## ZNF707, Zinc finger protein 707 in Homo sapiens

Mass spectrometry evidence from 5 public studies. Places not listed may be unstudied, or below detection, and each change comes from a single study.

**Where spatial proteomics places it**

high-density nucleosol, including ribosome: HCC827 cells, MCF7 cells, NCI-H322 cells

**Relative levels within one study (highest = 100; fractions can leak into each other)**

HCC1937 cells 100, HCC1569 cells 75, SK-BR-3 cells 68, HCC70 cells 66, down to HCC1954 cells 43

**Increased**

CB039 (24 h) vs DMSO [human HCT-116 colon cancer cells]: 1.9x (n=4)
elesclomol with CuCl2 vs vehicle (DMSO) [human HT-1080 fibrosarcoma cells]: 1.7x (n=3)

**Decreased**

compound T (48 h) vs DMSO [human NCI-H660 cells]: 4x (n=3)